Title: Proteins of tibialis cranialis muscle from juvenile wild-type pigs [1-252 of 3027]

Hind-limb tibialis cranialis (dorsiflexor) muscle was taken from 3.5-month-old wild-type domestic pigs that served as littermate controls in a study of Duchenne and Becker muscular dystrophy models. The frozen muscle was pulverized and lysed, and its whole proteome was measured by label-free mass spectrometry.

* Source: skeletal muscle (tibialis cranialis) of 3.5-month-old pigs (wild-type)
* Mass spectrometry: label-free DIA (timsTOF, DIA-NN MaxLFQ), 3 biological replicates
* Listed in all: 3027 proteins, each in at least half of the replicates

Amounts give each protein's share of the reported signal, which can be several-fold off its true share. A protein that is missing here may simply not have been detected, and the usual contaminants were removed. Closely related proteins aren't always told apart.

Rank	Gene name	Description	Share (%)
1	ACTA1	Actin, alpha skeletal muscle	2.9
2	MYL1	Myosin light chain 1/3, skeletal muscle isoform	2.4
3	MYH2	Myosin-2	2.2
4	CKM	Creatine kinase M-type	2
5	MYH7	Myosin-7	2
6	GAPDH	Glyceraldehyde-3-phosphate dehydrogenase	1.9
7	MYH4	Myosin-4	1.7
8	MYH1	Myosin-1	1.7
9	TPM2	Tropomyosin 2	1.6
10	TPI1	Triosephosphate isomerase	1.5
11	PKM	Pyruvate kinase	1.4
12	AK1	Adenylate kinase isoenzyme 1	1.3
13	MYL2	MYL2	1.2
14	ALDOA	Fructose-bisphosphate aldolase	1.2
15	HBB	Hemoglobin, beta	1.2
16	TPM1	Tropomyosin 1	1.2
17	LDHA	L-lactate dehydrogenase A chain	1.2
18	TNNC2	Troponin C, skeletal muscle	1.1
19	PYGM	Alpha-1,4 glucan phosphorylase	1.1
20	ENO3	Beta-enolase	1.1
21	HBA	Hemoglobin subunit alpha	1.1
22	ACTN3	Actinin alpha 3	1.1
23	LDB3	LIM domain binding 3	0.99
24	TNNT3	Troponin T, fast skeletal muscle	0.92
25	ACTN2	F-actin cross-linking protein	0.91
26	MYL3	Myosin light chain 3	0.91
27	FHL1	Four and a half LIM domains protein 1	0.81
28	ALB	Albumin	0.8
29	PGAM2	Phosphoglycerate mutase	0.79
30	PGK1	Phosphoglycerate kinase 1	0.79
31	CKB	Creatine kinase B-type	0.76
32	ATP2A1	Calcium-transporting ATPase	0.74
33	MYBPC1	Myosin-binding protein C, slow-type	0.71
34	PGM1	Phosphoglucomutase-1	0.68
35	ATP5F1B	ATP synthase subunit beta	0.66
36	PFKM	ATP-dependent 6-phosphofructokinase	0.63
37	MDH2	Malate dehydrogenase, mitochondrial	0.62
38	ATP5F1A	ATP synthase F(1) complex subunit alpha, mitochondrial	0.6
39	MDH1	Malate dehydrogenase, cytoplasmic	0.6
40	MB	Myoglobin	0.6
41	MYOM2	Myomesin 2	0.58
42	GPD1	Glycerol-3-phosphate dehydrogenase [NAD(+)]	0.51
43	HSPB1	Heat shock protein beta-1	0.5
44	TPM3	Tropomyosin alpha-4 chain	0.47
45	MYBPC2	Myosin-binding protein C, fast-type	0.47
46	CKMT2	Creatine kinase S-type, mitochondrial	0.47
47	MYH9	Myosin-9	0.46
48	CASQ1	Calsequestrin	0.46
49	EEF1A1	Elongation factor 1-alpha	0.44
50	PDLIM5	PDZ and LIM domain 5	0.44
51	TNNC1	Troponin C, slow skeletal and cardiac muscles	0.41
52	TNNI2	Troponin I, cardiac muscle	0.41
53	GPI	Glucose-6-phosphate isomerase	0.4
54	PDLIM7	PDZ and LIM domain 7	0.38
55	ENO2	phosphopyruvate hydratase	0.36
56	CRYAB	Alpha-crystallin B chain	0.36
57	PRDX2	Peroxiredoxin-2	0.36
58	TNNI1	Troponin I, cardiac muscle	0.35
59	SLC25A4	ADP/ATP translocase	0.35
60	HSPA8	Heat shock protein family A (Hsp70) member 8	0.34
61	NEB	Nebulin	0.34
62	GOT2	Aspartate aminotransferase, mitochondrial	0.34
63	FLNC	Filamin C	0.34
64	MYOT	Myotilin	0.33
65	ALDOC	Fructose-bisphosphate aldolase	0.32
66	H1-2		0.32
67	SRL	Sarcalumenin	0.3
68	LOC100302368	trypsin	0.3
69	A0A5G2QM05	Ig-like domain-containing protein	0.29
70	CA3	Carbonic anhydrase 3	0.28
71	PARK7	Parkinson disease protein 7 homolog	0.28
72	MYOZ1	Myozenin-1	0.28
73	TNNT1	Troponin T, slow skeletal muscle	0.27
74	IDH2	Isocitrate dehydrogenase [NADP], mitochondrial	0.27
75	MYOM1	Myomesin-1	0.24
76	MYH8	Myosin heavy chain 8	0.24
77	MYL6B	Myosin light chain 6B	0.24
78	DES	Desmin	0.23
79	A0A286ZV66	Ig-like domain-containing protein	0.23
80	LGALS1	Galectin 1	0.23
81	ACO2	Aconitate hydratase, mitochondrial	0.22
82	A0A8W4F8D3	Ig-like domain-containing protein	0.22
83	GOT1	Aspartate aminotransferase, cytoplasmic	0.22
84	KLHL41	Kelch-like protein 41	0.21
85	COX6B1		0.21
86	TF	Serotransferrin	0.21
87	LDHB	L-lactate dehydrogenase B chain	0.21
88	CFL2	Cofilin-2	0.2
89	COX5B	Cytochrome c oxidase subunit 5B, mitochondrial	0.2
90	PEBP1	Phosphatidylethanolamine-binding protein 1	0.2
91	A0A8W4FEL9	Ig-like domain-containing protein	0.19
92	CS	Citrate synthase, mitochondrial	0.19
93	PDLIM3	PDZ and LIM domain protein 3	0.19
94	MYH6	Myosin-6	0.19
95	A0A4X1UAF0	Uncharacterized protein	0.18
96	TRIM72	Tripartite motif-containing protein 72	0.18
97	A0A8W4FKS4	Ig-like domain-containing protein	0.17
98	TUBA8	Tubulin alpha chain	0.17
99	MYL5	Myosin light chain 5	0.16
100	HSPB6	Heat shock protein beta-6	0.16
101	HSPA5	Endoplasmic reticulum chaperone BIP	0.16
102	AMPD1	AMP deaminase	0.16
103	ATP5F1D	ATP synthase F(1) complex subunit delta, mitochondrial	0.16
104	CAPZA2	F-actin-capping protein subunit alpha-2	0.15
105	TPM4	Tropomyosin alpha-4 chain	0.15
106	ATP5ME	ATP synthase F(0) complex subunit e, mitochondrial	0.15
107	TUBB6	Tubulin beta chain	0.15
108	PHKA1	Phosphorylase b kinase regulatory subunit	0.15
109	COX5A	Cytochrome c oxidase subunit 5A, mitochondrial	0.15
110	YWHAE	14-3-3 protein epsilon	0.15
111	OBSCN	Obscurin	0.15
112	VCP	Transitional endoplasmic reticulum ATPase	0.14
113	MT-CO2	Cytochrome c oxidase subunit 2	0.14
114	GLO1	Lactoylglutathione lyase	0.14
115	MYOZ3	Myozenin 3	0.14
116	DBI	Acyl-CoA-binding protein	0.14
117	AGL	Glycogen debranching enzyme	0.14
118	BIN1	Myc box-dependent-interacting protein 1	0.14
119	COX4I1	Cytochrome c oxidase subunit 4	0.14
120	NDUFV2	NADH dehydrogenase [ubiquinone] flavoprotein 2, mitochondrial	0.13
121	P62802	Histone H4	0.13
122	AKR1B1	Aldo-keto reductase family 1 member B1	0.13
123	SLC25A3	Solute carrier family 25 member 3	0.13
124	PFN1	Profilin	0.12
125	ENO1	phosphopyruvate hydratase	0.12
126	YWHAG	Tyrosine 3-monooxygenase/tryptophan 5-monooxygenase activation protein gamma	0.12
127	VDAC1	Non-selective voltage-gated ion channel VDAC1	0.12
128	USP14	Ubiquitin carboxyl-terminal hydrolase	0.12
129	EEF1A2	Eukaryotic translation elongation factor 1 alpha 2	0.12
130	PRDX6	Peroxiredoxin-6	0.12
131	TRAP1	Heat shock protein 75 kDa, mitochondrial	0.11
132	CALM2	Calmodulin 1	0.11
133	CYCS	Cytochrome c	0.11
134	ADSS1	Adenylosuccinate synthetase isozyme 1	0.11
135	ACTB	Actin, cytoplasmic 1	0.11
136	CAPZB	F-actin-capping protein subunit beta	0.11
137	HSP90AA1	Heat shock protein HSP 90-alpha	0.11
138	PLIN4	Perilipin-4	0.11
139	A0A8W4FKJ9	Ig-like domain-containing protein	0.11
140	NSFL1C	NSFL1 cofactor p47	0.1
141	EIF4G1	Eukaryotic translation initiation factor 4 gamma 1	0.1
142	NDUFA4	Cytochrome c oxidase subunit NDUFA4	0.1
143	VIM	Vimentin	0.1
144	PPIA	Peptidyl-prolyl cis-trans isomerase A	0.1
145	APEH	Acylamino-acid-releasing enzyme	0.1
146	GSTP1	Glutathione S-transferase	0.098
147	LUM	Lumican	0.097
148	A0A5G2QXT5	Ig-like domain-containing protein	0.096
149	CFL1	Cofilin-1	0.096
150	OGN	Mimecan	0.094
151	TUBB	Tubulin beta chain	0.093
152	ATP2A2	Sarcoplasmic/endoplasmic reticulum calcium ATPase 2	0.091
153	HADH	Hydroxyacyl-coenzyme A dehydrogenase, mitochondrial	0.091
154	SDHB	Succinate dehydrogenase [ubiquinone] iron-sulfur subunit, mitochondrial	0.091
155	MYL6	Myosin light polypeptide 6	0.091
156	PRKAG3	5'-AMP-activated protein kinase subunit gamma-3	0.09
157	PDHB	Pyruvate dehydrogenase E1 component subunit beta	0.089
158	CISD1		0.089
159	PDHA1	Pyruvate dehydrogenase E1 component subunit alpha	0.088
160	HSP90AB1	Heat shock protein 90 alpha family class B member 1	0.088
161	HSPA1B	Heat shock 70 kDa protein 1B	0.087
162	DNPEP	Aspartyl aminopeptidase	0.087
163	AHSG	Alpha-2-HS-glycoprotein	0.086
164	PLEC	Plectin	0.086
165	ATP5PO	ATP synthase peripheral stalk subunit OSCP, mitochondrial	0.085
166	A0A8D2BHE8	Uncharacterized protein	0.085
167	ATP5F1C	ATP synthase subunit gamma	0.083
168	ANXA5	Annexin	0.082
169	DLD	Dihydrolipoyl dehydrogenase, mitochondrial	0.082
170	TPT1	Translationally-controlled tumor protein	0.081
171	A0A287BI30	Calponin-homology (CH) domain-containing protein	0.08
172	NDUFA5	NADH dehydrogenase [ubiquinone] 1 alpha subcomplex subunit 5	0.079
173	DECR1	2,4-dienoyl-CoA reductase [(3E)-enoyl-CoA-producing], mitochondrial	0.078
174	ETFA	Electron transfer flavoprotein subunit alpha	0.078
175	APOA4	Apolipoprotein A-IV	0.078
176	SUCLG1	Succinate--CoA ligase [ADP/GDP-forming] subunit alpha, mitochondrial	0.077
177	APOA1	Apolipoprotein A-I	0.077
178	SOD1	Superoxide dismutase [Cu-Zn]	0.076
179	TUBB4B	Tubulin beta chain	0.075
180	MACROD1	Mono-ADP ribosylhydrolase 1	0.074
181	LCMT1	Leucine carboxyl methyltransferase 1	0.074
182	EEF2	Elongation factor 2	0.074
183	LMCD1	LIM and cysteine-rich domains protein 1	0.074
184	TUBA4A	Tubulin alpha chain	0.074
185	HADHA	Trifunctional enzyme subunit alpha, mitochondrial	0.073
186	FBP2	Fructose-1,6-bisphosphatase isozyme 2	0.073
187	ACADM	Medium-chain specific acyl-CoA dehydrogenase, mitochondrial	0.072
188	ATP5PD	ATP synthase peripheral stalk subunit d, mitochondrial	0.071
189	DCN	Decorin	0.069
190	GYG1	glycogenin glucosyltransferase	0.069
191	UGP2	UTP--glucose-1-phosphate uridylyltransferase	0.069
192	GPHN	Gephyrin	0.068
193	FH	Fumarate hydratase, mitochondrial	0.068
194	CMBL	Carboxymethylenebutenolidase homolog	0.067
195	LOC100739163	Glutathione S-transferase P	0.067
196	PRDX3	Thioredoxin-dependent peroxide reductase, mitochondrial	0.066
197	TXN	Thioredoxin	0.066
198	NDUFS1	NADH-ubiquinone oxidoreductase 75 kDa subunit, mitochondrial	0.066
199	COX7A1	Cytochrome c oxidase subunit 7A1, mitochondrial	0.065
200	SOD2	Superoxide dismutase	0.065
201	HADHB	Trifunctional enzyme subunit beta, mitochondrial	0.064
202	A0A8W4FF43	Ig-like domain-containing protein	0.064
203	TCAP	Telethonin	0.063
204	ATP5MF	ATP synthase F(0) complex subunit f, mitochondrial	0.063
205	IDH3A	Isocitrate dehydrogenase [NAD] subunit alpha, mitochondrial	0.062
206	SMPX	Small muscular protein	0.062
207	FHL3	Four and a half LIM domains protein 3	0.06
208	DLST	Dihydrolipoyllysine-residue succinyltransferase component of 2-oxoglutarate dehydrogenase complex, mitochondrial	0.06
209	SMYD1	[histone H3]-lysine(4) N-trimethyltransferase	0.06
210	AKR1A1	Aldo-keto reductase family 1 member A1	0.059
211	NDUFS3	NADH dehydrogenase [ubiquinone] iron-sulfur protein 3, mitochondrial	0.059
212	SELENBP1	Methanethiol oxidase	0.059
213	PTK2	Focal adhesion kinase 1	0.058
214	PCBP1	Poly(rC) binding protein 1	0.058
215	CSRP3	Cysteine and glycine rich protein 3	0.057
216	HSPD1	60 kDa heat shock protein, mitochondrial	0.057
217	TMOD4	Tropomodulin 4	0.056
218	UQCRC1	Cytochrome b-c1 complex subunit 1, mitochondrial	0.056
219	MT-ATP8	ATP synthase F(0) complex subunit 8	0.056
220	ATP5PB	ATP synthase subunit b	0.055
221	GDI2	Rab GDP dissociation inhibitor	0.054
222	AGPS	Alkylglycerone-phosphate synthase	0.053
223	P01846	Ig lambda chain C region	0.052
224	DYSF	Dysferlin	0.052
225	FKBP1A	peptidylprolyl isomerase	0.052
226	UQCRC2	Cytochrome b-c1 complex subunit 2, mitochondrial	0.051
227	MSN	Moesin	0.051
228	HSPA6	Heat shock 70 kDa protein 6	0.051
229	NDUFA8	NADH dehydrogenase [ubiquinone] 1 alpha subcomplex subunit 8	0.051
230	UBE2L3	E2 ubiquitin-conjugating enzyme	0.051
231	ACAT1	Acetyl-CoA acetyltransferase, mitochondrial	0.051
232	A0A8W4F6P2	Ig-like domain-containing protein	0.05
233	SPR	Sepiapterin reductase	0.05
234	CAMK2B	calcium/calmodulin-dependent protein kinase	0.05
235	RBM15	RNA-binding protein 15	0.049
236	FABP5	Fatty acid binding protein 5	0.049
237	HRC	Histidine rich calcium binding protein	0.049
238	AKR7A2	Aldo-keto reductase family 7 member A2	0.049
239	AAMDC	Mth938 domain-containing protein	0.048
240	NHERF2	Na(+)/H(+) exchange regulatory cofactor NHE-RF	0.048
241	SYNPO2	Synaptopodin-2	0.048
242	ACADVL	Very long-chain specific acyl-CoA dehydrogenase, mitochondrial	0.048
243	TUFM	Elongation factor Tu	0.047
244	NDUFA13	NADH dehydrogenase [ubiquinone] 1 alpha subcomplex subunit 13	0.047
245	MYOZ2	Calsarcin 1	0.046
246	H3-3A	Histone H3.3	0.046
247	ALDH2	Aldehyde dehydrogenase, mitochondrial	0.046
248	ACADS	short-chain acyl-CoA dehydrogenase	0.046
249	UQCRH	Cytochrome b-c1 complex subunit 6	0.046
250	DDX17	RNA helicase	0.045
251	FKBP3	peptidylprolyl isomerase	0.045
252	SYNM	Synemin	0.045

Sarcomeric proteins and glycolytic enzymes lead the list: skeletal alpha-actin, myosin light and heavy chains, creatine kinase M, GAPDH, triosephosphate isomerase and pyruvate kinase, as expected for a largely fast, glycolytic limb muscle. Haemoglobin chains and albumin rank fairly high, which reflects blood retained in the tissue.